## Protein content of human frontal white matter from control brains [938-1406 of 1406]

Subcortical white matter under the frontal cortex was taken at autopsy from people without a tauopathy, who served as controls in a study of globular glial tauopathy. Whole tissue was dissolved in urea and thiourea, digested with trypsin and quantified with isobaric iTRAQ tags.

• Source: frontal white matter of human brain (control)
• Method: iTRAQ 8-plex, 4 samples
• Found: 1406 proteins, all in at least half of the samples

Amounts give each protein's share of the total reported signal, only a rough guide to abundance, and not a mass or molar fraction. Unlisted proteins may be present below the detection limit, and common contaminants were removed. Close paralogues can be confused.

gene	protein_name	amount (ppm)
ACTN2	Alpha-actinin-2	72
SCCPDH	Saccharopine dehydrogenase-like oxidoreductase	72
ARPC1A	Actin-related protein 2/3 complex subunit 1A	72
SGIP1	SH3-containing GRB2-like protein 3-interacting protein 1	72
CRKL	Crk-like protein	72
ILF2	Interleukin enhancer-binding factor 2	72
STXBP3	Syntaxin-binding protein 3	71
EIF5	Eukaryotic translation initiation factor 5	71
BAG3	BAG family molecular chaperone regulator 3	70
LIN7A	Protein lin-7 homolog A	70
U2AF2	Splicing factor U2AF 65 kDa subunit	69
INPP1	Inositol polyphosphate 1-phosphatase	69
SSB	Lupus La protein	69
BDH2	Dehydrogenase/reductase SDR family member 6	68
ASPA	Aspartoacylase	68
CDC37	Hsp90 co-chaperone Cdc37	68
PHPT1	14 kDa phosphohistidine phosphatase	68
KIF2A	Kinesin-like protein KIF2A	67
PSIP1	PC4 and SFRS1-interacting protein	67
RAB5A	Ras-related protein Rab-5A	67
LIPE	Hormone-sensitive lipase	67
DNAJA1	DnaJ homolog subfamily A member 1	67
CHMP4B	Charged multivesicular body protein 4b	67
GNG2	Guanine nucleotide-binding protein G(I)/G(S)/G(O) subunit gamma-2	67
PGM2L1	Glucose 1,6-bisphosphate synthase	67
ACSS1	Acetyl-coenzyme A synthetase 2-like, mitochondrial	66
ABHD10	Palmitoyl-protein thioesterase ABHD10, mitochondrial	66
PAFAH1B1	Platelet-activating factor acetylhydrolase IB subunit beta	66
PHF24	PHD finger protein 24	66
ADSS2	Adenylosuccinate synthetase isozyme 2	66
APPL1	DCC-interacting protein 13-alpha	66
RPS12	Small ribosomal subunit protein eS12	65
DKK3	Dickkopf-related protein 3	65
MTURN	Maturin	65
TNKS1BP1	182 kDa tankyrase-1-binding protein	65
SDHA	Succinate dehydrogenase [ubiquinone] flavoprotein subunit, mitochondrial	65
TXNRD1	Thioredoxin reductase 1, cytoplasmic	64
PDE2A	cGMP-dependent 3',5'-cyclic phosphodiesterase	64
MYEF2	Myelin expression factor 2	64
WASHC2C/WASHC2A	WASH complex subunit 2C	64
ACTBL2	Beta-actin-like protein 2	64
CALB2	Calretinin	64
BLVRA	Biliverdin reductase A	64
KPNA4	Importin subunit alpha-3	63
PEPD	Xaa-Pro dipeptidase	63
DNAJA4	DnaJ homolog subfamily A member 4	63
PPT1	Palmitoyl-protein thioesterase 1	63
NDUFAB1	Acyl carrier protein, mitochondrial	63
PNP	Purine nucleoside phosphorylase	63
MINK1/TNIK	Misshapen-like kinase 1	63
ADIRF	Adipogenesis regulatory factor	62
XPNPEP1	Xaa-Pro aminopeptidase 1	62
PALS2	Protein PALS2	62
CHORDC1	Cysteine and histidine-rich domain-containing protein 1	62
PIP5K1C	Phosphatidylinositol 4-phosphate 5-kinase type-1 gamma	62
DPY30	Protein dpy-30 homolog	62
ACYP1	Acylphosphatase-1	61
WASF1	Actin-binding protein WASF1	61
ANXA4	Annexin A4	61
PDIA4	Protein disulfide-isomerase A4	61
RAB3GAP1	Rab3 GTPase-activating protein catalytic subunit	61
SUCLG2	Succinate--CoA ligase [GDP-forming] subunit beta, mitochondrial	60
MAP7D1	MAP7 domain-containing protein 1	60
TOM1	Target of Myb1 membrane trafficking protein	60
TPD52L1	Tumor protein D53	59
PSMC5	26S proteasome regulatory subunit 8	59
PARP1	Poly [ADP-ribose] polymerase 1	58
SCYL1	N-terminal kinase-like protein	58
SV2A	Synaptic vesicle glycoprotein 2A	58
PPP1R1B	Protein phosphatase 1 regulatory subunit 1B	58
NOL3	Nucleolar protein 3	58
GGT7	Glutathione hydrolase 7	58
SMS	Spermine synthase	58
ANP32A/ANP32CP	Acidic leucine-rich nuclear phosphoprotein 32 family member A	57
MCTS1/MCTS2	Malignant T-cell-amplified sequence 1	57
MYO1D	Unconventional myosin-Id	57
HNMT	Histamine N-methyltransferase	57
SEC22B	Vesicle-trafficking protein SEC22b	57
UFM1	Ubiquitin-fold modifier 1	57
GNAS	Guanine nucleotide-binding protein G(s) subunit alpha isoforms short	57
DUT	Deoxyuridine 5'-triphosphate nucleotidohydrolase, mitochondrial	56
SYP	Synaptophysin	56
GRIPAP1	GRIP1-associated protein 1	56
GRM2/GRM3	Metabotropic glutamate receptor 2	56
ARF4	ADP-ribosylation factor 4	56
CARNS1	Carnosine synthase 1	56
FN3K	Fructosamine-3-kinase	56
RACK1	Small ribosomal subunit protein RACK1	55
LAMB2	Laminin subunit beta-2	55
PCDH1	Protocadherin-1	55
PACS1	Phosphofurin acidic cluster sorting protein 1	55
SARS1	Serine--tRNA ligase, cytoplasmic	55
MPI	Mannose-6-phosphate isomerase	55
UBE2L3/UBE2L5	Ubiquitin-conjugating enzyme E2 L3	55
TRIM3	Tripartite motif-containing protein 3	54
WASL	Actin nucleation-promoting factor WASL	54
USP7	Ubiquitin carboxyl-terminal hydrolase 7	54
ACSS3	Acyl-CoA synthetase short-chain family member 3, mitochondrial	54
FAHD2A/FAHD2B	Oxaloacetate tautomerase FAHD2A, mitochondrial	54
ACOT9	Acyl-coenzyme A thioesterase 9, mitochondrial	53
PLXNA1	Plexin-A1	53
GBE1	1,4-alpha-glucan-branching enzyme	53
BCAP31	B-cell receptor-associated protein 31	53
FERMT2/FERMT1	Fermitin family homolog 2	53
CHCHD3	MICOS complex subunit MIC19	53
NCKAP1	Nck-associated protein 1	52
MPRIP	Myosin phosphatase Rho-interacting protein	52
PYGM	Glycogen phosphorylase, muscle form	52
BDH1	D-beta-hydroxybutyrate dehydrogenase, mitochondrial	52
FDXR	NADPH:adrenodoxin oxidoreductase, mitochondrial	52
DBN1	Drebrin	52
LETM1	Mitochondrial proton/calcium exchanger protein	52
TPD52L2	Tumor protein D54	51
AK4	Adenylate kinase 4, mitochondrial	51
TNPO2/TNPO1	Transportin-2	51
LAMTOR5	Ragulator complex protein LAMTOR5	51
ENDOD1	Endonuclease domain-containing 1 protein	51
RAB5C	Ras-related protein Rab-5C	50
ATCAY	Caytaxin	50
OSTF1	Osteoclast-stimulating factor 1	50
MYLK	Myosin light chain kinase, smooth muscle	50
CACYBP	Calcyclin-binding protein	50
TPR	Nucleoprotein TPR	50
PFDN1	Prefoldin subunit 1	49
HYOU1	Hypoxia up-regulated protein 1	49
HPX	Hemopexin	49
PMM1	Phosphomannomutase 1	49
SV2B	Synaptic vesicle glycoprotein 2B	49
PRKAR2A	cAMP-dependent protein kinase type II-alpha regulatory subunit	49
G6PD	Glucose-6-phosphate 1-dehydrogenase	49
ATP8A1	Phospholipid-transporting ATPase IA	48
ARHGEF7	Rho guanine nucleotide exchange factor 7	48
GPHN	Gephyrin	48
PLS3	Plastin-3	48
GPX1	Glutathione peroxidase 1	48
EEF1B2	Elongation factor 1-beta	47
CAPZA1	F-actin-capping protein subunit alpha-1	47
PEX5L	PEX5-related protein	47
SLC25A12	Electrogenic aspartate/glutamate antiporter SLC25A12, mitochondrial	47
PSMA4	Proteasome subunit alpha type-4	47
FHL1	Four and a half LIM domains protein 1	47
SRRM2	Serine/arginine repetitive matrix protein 2	47
HDLBP	Vigilin	46
BPNT1	3'(2'),5'-bisphosphate nucleotidase 1	46
ACAN	Aggrecan core protein	46
SAMHD1	Deoxynucleoside triphosphate triphosphohydrolase SAMHD1	46
PIP4K2C	Phosphatidylinositol 5-phosphate 4-kinase type-2 gamma	46
C4A/C4B	Complement C4-A	46
DNPH1	5-hydroxymethyl-dUMP N-hydrolase	46
CCDC6	Coiled-coil domain-containing protein 6	46
GNAI1	Guanine nucleotide-binding protein G(i) subunit alpha-1	45
GAA	Lysosomal alpha-glucosidase	45
DENND3	DENN domain-containing protein 3	45
SPARCL1	SPARC-like protein 1	45
DDX3X	ATP-dependent RNA helicase DDX3X	45
ASRGL1	Isoaspartyl peptidase/L-asparaginase	45
TRA2B	Transformer-2 protein homolog beta	45
C2CD4C	C2 calcium-dependent domain-containing protein 4C	45
SLC25A11	Mitochondrial 2-oxoglutarate/malate carrier protein	45
PRKCB	Protein kinase C beta type	44
OSBPL1A	Oxysterol-binding protein-related protein 1	44
PON2	Serum paraoxonase/arylesterase 2	44
DDAH2	Putative hydrolase DDAH2	44
PSMC6	26S proteasome regulatory subunit 10B	44
TIMM9	Mitochondrial import inner membrane translocase subunit Tim9	44
ATG3	Ubiquitin-like-conjugating enzyme ATG3	44
OGDHL	2-oxoglutarate dehydrogenase-like, mitochondrial	43
RAB21	Ras-related protein Rab-21	43
PSMD1	26S proteasome non-ATPase regulatory subunit 1	43
NEGR1	Neuronal growth regulator 1	43
OGA	Protein O-GlcNAcase	43
CNN3	Calponin-3	43
SEC14L2	SEC14-like protein 2	43
NDUFA12	NADH dehydrogenase [ubiquinone] 1 alpha subcomplex subunit 12	42
SPTBN4	Spectrin beta chain, non-erythrocytic 4	42
DDX39B	Spliceosome RNA helicase DDX39B	42
TJP1	Tight junction protein 1	42
CYB5R1	NADH-cytochrome b5 reductase 1	42
GNA13	Guanine nucleotide-binding protein subunit alpha-13	42
PSMD14	26S proteasome non-ATPase regulatory subunit 14	42
RAPGEF2	Rap guanine nucleotide exchange factor 2	42
UBE4A	Ubiquitin conjugation factor E4 A	42
MYO18A	Unconventional myosin-XVIIIa	41
IGSF21	Immunoglobulin superfamily member 21	41
CYC1	Cytochrome c1, heme protein, mitochondrial	40
PRKCG	Protein kinase C gamma type	40
KCTD12	BTB/POZ domain-containing protein KCTD12	40
TIMM50	Mitochondrial import inner membrane translocase subunit TIM50	40
EIF2S2	Eukaryotic translation initiation factor 2 subunit 2	40
LGALSL	Galectin-related protein	40
GET3	ATPase GET3	40
APOO	MICOS complex subunit MIC26	40
CAB39L	Calcium-binding protein 39-like	40
GNPDA1/GNPDA2	Glucosamine-6-phosphate deaminase 1	40
HIBCH	3-hydroxyisobutyryl-CoA hydrolase, mitochondrial	40
ARRB1	Beta-arrestin-1	40
STMN3	Stathmin-3	40
AP3B2	AP-3 complex subunit beta-2	40
CD59	CD59 glycoprotein	40
RGS6/RGS7	Regulator of G-protein signaling 6	39
AGT	Angiotensinogen	39
ATP6V1H	V-type proton ATPase subunit H	39
UBA5	Ubiquitin-like modifier-activating enzyme 5	39
PSMD8	26S proteasome non-ATPase regulatory subunit 8	39
RRBP1	Ribosome-binding protein 1	39
PPM1F	Protein phosphatase 1F	38
FYN/LYN/HCK	Tyrosine-protein kinase Fyn	38
AGL	Glycogen debranching enzyme	38
MAP2K4	Dual specificity mitogen-activated protein kinase kinase 4	38
CARMIL2	Capping protein, Arp2/3 and myosin-I linker protein 2	38
MTOR	Serine/threonine-protein kinase mTOR	38
NDUFB9	NADH dehydrogenase [ubiquinone] 1 beta subcomplex subunit 9	38
NACA	Nascent polypeptide-associated complex subunit alpha	38
CIT	Citron Rho-interacting kinase	38
OGT	UDP-N-acetylglucosamine--peptide N-acetylglucosaminyltransferase 110 kDa subunit	38
NUDT21	Cleavage and polyadenylation specificity factor subunit 5	37
DCUN1D1	DCN1-like protein 1	37
CRK	Adapter molecule crk	37
EXOC5	Exocyst complex component 5	37
YLPM1	YLP motif-containing protein 1	37
PSMB4	Proteasome subunit beta type-4	37
ARL8B	ADP-ribosylation factor-like protein 8B	36
PLXNB1	Plexin-B1	36
DDX17	Probable ATP-dependent RNA helicase DDX17	36
RAB3C	Ras-related protein Rab-3C	36
HOMER1	Homer protein homolog 1	36
EPS15	Epidermal growth factor receptor substrate 15	36
TGM2	Protein-glutamine gamma-glutamyltransferase 2	36
SLC25A3	Solute carrier family 25 member 3	36
COPS5	COP9 signalosome complex subunit 5	36
PIP4K2A	Phosphatidylinositol 5-phosphate 4-kinase type-2 alpha	36
IGKC	Immunoglobulin kappa constant	36
RPL18	Large ribosomal subunit protein eL18	36
RPS2	Small ribosomal subunit protein uS5	36
LTA4H	Leukotriene A-4 hydrolase	35
ARHGAP1	Rho GTPase-activating protein 1	35
CASK	Peripheral plasma membrane protein CASK	35
VPS45	Vacuolar protein sorting-associated protein 45	35
SNX27	Sorting nexin-27	35
SLC1A4	Neutral amino acid transporter A	35
ACP1	Low molecular weight phosphotyrosine protein phosphatase	34
NQO2	Ribosyldihydronicotinamide dehydrogenase [quinone]	34
NUCB1	Nucleobindin-1	34
RAP1GAP2	Rap1 GTPase-activating protein 2	34
MMUT	Methylmalonyl-CoA mutase, mitochondrial	34
SBDS	Ribosome maturation protein SBDS	34
CALB1	Calbindin	33
FAH	Fumarylacetoacetase	33
PLCL1	Inactive phospholipase C-like protein 1	33
RPLP1	Large ribosomal subunit protein P1	33
VPS51	Vacuolar protein sorting-associated protein 51 homolog	33
AP1G1	AP-1 complex subunit gamma-1	33
CHMP5	Charged multivesicular body protein 5	33
PSME1	Proteasome activator complex subunit 1	33
NDUFA8	NADH dehydrogenase [ubiquinone] 1 alpha subcomplex subunit 8	33
TIMM44	Mitochondrial import inner membrane translocase subunit TIM44	32
ABCF2	ATP-binding cassette sub-family F member 2	32
PDAP1	28 kDa heat- and acid-stable phosphoprotein	32
RABGAP1	Rab GTPase-activating protein 1	32
RCN1	Reticulocalbin-1	31
SRM	Spermidine synthase	31
CARS1	Cysteine--tRNA ligase, cytoplasmic	31
PCYT2	Ethanolamine-phosphate cytidylyltransferase	31
PGAM2	Phosphoglycerate mutase 2	31
BABAM1	BRISC and BRCA1-A complex member 1	31
GART	Trifunctional purine biosynthetic protein adenosine-3	31
PPA2	Inorganic pyrophosphatase 2, mitochondrial	31
PLD3	5'-3' exonuclease PLD3	31
ARHGAP5	Rho GTPase-activating protein 5	31
DHX9	ATP-dependent RNA helicase A	31
NDEL1/NDE1	Nuclear distribution protein nudE-like 1	30
ABLIM1	Actin-binding LIM protein 1	30
TOMM20	Mitochondrial import receptor subunit TOM20 homolog	30
COPS4	COP9 signalosome complex subunit 4	30
WDR48	WD repeat-containing protein 48	30
SAE1	SUMO-activating enzyme subunit 1	30
SRGAP3	SLIT-ROBO Rho GTPase-activating protein 3	30
UPF1	Regulator of nonsense transcripts 1	30
DCTN5	Dynactin subunit 5	29
PLAA	Phospholipase A-2-activating protein	29
PGP	Glycerol-3-phosphate phosphatase	29
PSMC4	26S proteasome regulatory subunit 6B	29
DMXL2	DmX-like protein 2	29
CNRIP1	CB1 cannabinoid receptor-interacting protein 1	29
DEPTOR	DEP domain-containing mTOR-interacting protein	29
TMSB10	Thymosin beta-10	28
SNPH	Syntaphilin	28
ATOX1	Copper transport protein ATOX1	28
CRTC1	CREB-regulated transcription coactivator 1	28
DNAJC11	DnaJ homolog subfamily C member 11	28
RAP1GAP	Rap1 GTPase-activating protein 1	28
BCR	Breakpoint cluster region protein	28
MPP1	55 kDa erythrocyte membrane protein	28
ATP5MF/PTCD1	ATP synthase F(0) complex subunit f, mitochondrial	28
NUDT5	ADP-sugar pyrophosphatase	27
SAA1/SAA2	Serum amyloid A-1 protein	27
ARL2	ADP-ribosylation factor-like protein 2	27
STAT3	Signal transducer and activator of transcription 3	27
STOM	Stomatin	27
PACSIN2	Protein kinase C and casein kinase substrate in neurons protein 2	27
TACC1	Transforming acidic coiled-coil-containing protein 1	27
ACSL6	Long-chain-fatty-acid--CoA ligase 6	27
SPP1	Osteopontin	26
TSG101	Tumor susceptibility gene 101 protein	26
USO1	General vesicular transport factor p115	26
EPN1	Epsin-1	26
DGLUCY	D-glutamate cyclase, mitochondrial	26
MAP6D1	MAP6 domain-containing protein 1	26
RPSA	Small ribosomal subunit protein uS2	26
USP9X/USP9Y	Ubiquitin carboxyl-terminal hydrolase 9X	26
DCLK2	Serine/threonine-protein kinase DCLK2	26
ESYT1	Extended synaptotagmin-1	26
PPME1	Protein phosphatase methylesterase 1	26
SRCIN1	SRC kinase signaling inhibitor 1	25
MAP2K2	Dual specificity mitogen-activated protein kinase kinase 2	25
ASS1	Argininosuccinate synthase	25
CHGA	Chromogranin-A	25
LMNB1	Lamin-B1	25
NRXN3	Neurexin-3	25
GTF2I	General transcription factor II-I	24
RTCA	RNA 3'-terminal phosphate cyclase	24
INF2	Inverted formin-2	24
PGM3	Phosphoacetylglucosamine mutase	24
SLC8A1/SLC8A3	Sodium/calcium exchanger 1	24
CCDC88A	Girdin	24
HLA-A	HLA class I histocompatibility antigen, A alpha chain	24
EPS15L1	Epidermal growth factor receptor substrate 15-like 1	24
FGD6	FYVE, RhoGEF and PH domain-containing protein 6	24
TTN	Titin	24
GC	Vitamin D-binding protein	24
LZTFL1	Leucine zipper transcription factor-like protein 1	24
CTSB	Cathepsin B	24
PCCA	Propionyl-CoA carboxylase alpha chain, mitochondrial	24
NMT1/NMT2	Glycylpeptide N-tetradecanoyltransferase 1	24
TBC1D9B	TBC1 domain family member 9B	23
GIT1	ARF GTPase-activating protein GIT1	23
IGHG2	Immunoglobulin heavy constant gamma 2	22
RRAS2/RRAS	Ras-related protein R-Ras2	22
ELMO1	Engulfment and cell motility protein 1	22
S100A9	Protein S100-A9	22
UTRN	Utrophin	22
ERC2	ERC protein 2	22
NRBP2	Nuclear receptor-binding protein 2	22
DDR1	Epithelial discoidin domain-containing receptor 1	22
GOLPH3	Golgi phosphoprotein 3	22
CEP290	Centrosomal protein of 290 kDa	21
GM2A	Ganglioside GM2 activator	21
UBE2K	Ubiquitin-conjugating enzyme E2 K	21
GSK3A	Glycogen synthase kinase-3 alpha	21
RMDN1	Regulator of microtubule dynamics protein 1	21
UBE2M	NEDD8-conjugating enzyme Ubc12	21
PRNP	Major prion protein	20
UBE2O	(E3-independent) E2 ubiquitin-conjugating enzyme	20
OAT	Ornithine aminotransferase, mitochondrial	20
SORBS1	Sorbin and SH3 domain-containing protein 1	20
CDH13	Cadherin-13	20
APEH	Acylamino-acid-releasing enzyme	20
PDE1A	Dual specificity calcium/calmodulin-dependent 3',5'-cyclic nucleotide phosphodiesterase 1A	20
ME2	NAD-dependent malic enzyme, mitochondrial	20
HSD17B12	Very-long-chain 3-oxoacyl-CoA reductase	20
SEZ6L2	Seizure 6-like protein 2	20
NCALD	Neurocalcin-delta	20
SLC6A17	Sodium-dependent neutral amino acid transporter SLC6A17	20
PACS2	Phosphofurin acidic cluster sorting protein 2	20
SAFB2/SAFB	Scaffold attachment factor B2	20
OPTN	Optineurin	19
PTRHD1	Putative peptidyl-tRNA hydrolase PTRHD1	19
NANS	N-acetylneuraminate-9-phosphate synthase	19
ELOC	Elongin-C	19
WDR37	WD repeat-containing protein 37	18
GCLC	Glutamate--cysteine ligase catalytic subunit	18
COPS8	COP9 signalosome complex subunit 8	18
CUL1	Cullin-1	18
VGF	Neurosecretory protein VGF	18
WDR44	WD repeat-containing protein 44	18
ABRACL	Costars family protein ABRACL	18
SNX18	Sorting nexin-18	18
LRRC57	Leucine-rich repeat-containing protein 57	18
TKFC	Triokinase/FMN cyclase	18
FNTB	Protein farnesyltransferase subunit beta	17
ARHGEF2	Rho guanine nucleotide exchange factor 2	17
ARHGAP21	Rho GTPase-activating protein 21	17
RSU1	Ras suppressor protein 1	17
PCYOX1	Prenylcysteine oxidase 1	17
FARP1	FERM, ARHGEF and pleckstrin domain-containing protein 1	17
CRAT	Carnitine O-acetyltransferase	17
CORO1B	Coronin-1B	17
GIGYF2	GRB10-interacting GYF protein 2	17
RABEP1	Rab GTPase-binding effector protein 1	17
BCL2L13	Bcl-2-like protein 13	16
PDCD6	Programmed cell death protein 6	16
MTAP	S-methyl-5'-thioadenosine phosphorylase	16
RANGAP1	Ran GTPase-activating protein 1	16
PICALM	Phosphatidylinositol-binding clathrin assembly protein	16
PIPSL/PSMD4	Putative PIP5K1A and PSMD4-like protein	16
IDI1	Isopentenyl-diphosphate Delta-isomerase 1	16
MAP1S	Microtubule-associated protein 1S	16
SWAP70	Switch-associated protein 70	16
RELCH	RAB11-binding protein RELCH	16
COL6A1	Collagen alpha-1(VI) chain	16
STAM	Signal transducing adapter molecule 1	16
COA6	Cytochrome c oxidase assembly factor 6 homolog	15
ATAT1	Alpha-tubulin N-acetyltransferase 1	15
OCRL	Inositol polyphosphate 5-phosphatase OCRL	15
CPNE5	Copine-5	15
HECTD4	Probable E3 ubiquitin-protein ligase HECTD4	15
MYH11	Myosin-11	15
RPS8	Small ribosomal subunit protein eS8	15
PFDN5	Prefoldin subunit 5	15
EXOC8	Exocyst complex component 8	14
MTX2	Metaxin-2	14
ARHGAP26	Rho GTPase-activating protein 26	14
GNA11/GNA14	Guanine nucleotide-binding protein subunit alpha-11	14
ACAA1	3-ketoacyl-CoA thiolase, peroxisomal	14
TUBA8	Tubulin alpha-8 chain	14
GPRIN3	G protein-regulated inducer of neurite outgrowth 3	14
CAMK4	Calcium/calmodulin-dependent protein kinase type IV	13
MCAM	Cell surface glycoprotein MUC18	13
IQSEC2	IQ motif and SEC7 domain-containing protein 2	13
ABI1	Abl interactor 1	13
SLC4A10	Sodium-driven chloride bicarbonate exchanger	13
MCCC2	Methylcrotonoyl-CoA carboxylase beta chain, mitochondrial	13
TARDBP	TAR DNA-binding protein 43	12
TMOD1	Tropomodulin-1	12
HDAC6	Protein deacetylase HDAC6	12
DMTN	Dematin	11
HIBADH	3-hydroxyisobutyrate dehydrogenase, mitochondrial	11
RETREG2	Reticulophagy regulator 2	11
CRIP2	Cysteine-rich protein 2	11
COPS7A	COP9 signalosome complex subunit 7a	11
ANKFY1	Rabankyrin-5	11
MECP2	Methyl-CpG-binding protein 2	11
F8A1	40-kDa huntingtin-associated protein	11
SHANK3	SH3 and multiple ankyrin repeat domains protein 3	11
NUDT2	Bis(5'-nucleosyl)-tetraphosphatase [asymmetrical]	11
NT5E	5'-nucleotidase	11
SNX5	Sorting nexin-5	11
NUCKS1	Nuclear ubiquitous casein and cyclin-dependent kinase substrate 1	10
PSMA2	Proteasome subunit alpha type-2	10
PSMD12	26S proteasome non-ATPase regulatory subunit 12	9.1
GDAP1L1	Ganglioside-induced differentiation-associated protein 1-like 1	9
STK39	STE20/SPS1-related proline-alanine-rich protein kinase	8.7
PDXP/BARGIN	Chronophin	8.7
NPLOC4	Nuclear protein localization protein 4 homolog	8.6
PANK4	4'-phosphopantetheine phosphatase	8.4
CTNND2	Catenin delta-2	8.4
KIF1A	Kinesin-like protein KIF1A	7.2
PRKCE	Protein kinase C epsilon type	7.2
IQSEC1	IQ motif and SEC7 domain-containing protein 1	7.1
SEC31A	Protein transport protein Sec31A	7.1
GOLGA3	Golgin subfamily A member 3	7.1
RPS6	Small ribosomal subunit protein eS6	7.1
SYNM	Synemin	6.9
CACNA1B	Voltage-dependent N-type calcium channel subunit alpha-1B	6.6
DCTN4	Dynactin subunit 4	5.3
RBM17	Splicing factor 45	5.3
REPS1	RalBP1-associated Eps domain-containing protein 1	5.3
GGH	Gamma-glutamyl hydrolase	5.3
STK24	Serine/threonine-protein kinase 24	5.2
PPID	Peptidyl-prolyl cis-trans isomerase D	5.1
PTBP2	Polypyrimidine tract-binding protein 2	5.1
ALYREF	THO complex subunit 4	5
DDRGK1	DDRGK domain-containing protein 1	4.9
TOMM70	Mitochondrial import receptor subunit TOM70	4.9
PLXND1/PLXNB2	Plexin-D1	4.3
UBA6	Ubiquitin-like modifier-activating enzyme 6	3.5
PPFIA3	Liprin-alpha-3	3.4
NAA10	N-alpha-acetyltransferase 10	3.3
KARS1	Lysine--tRNA ligase	1.5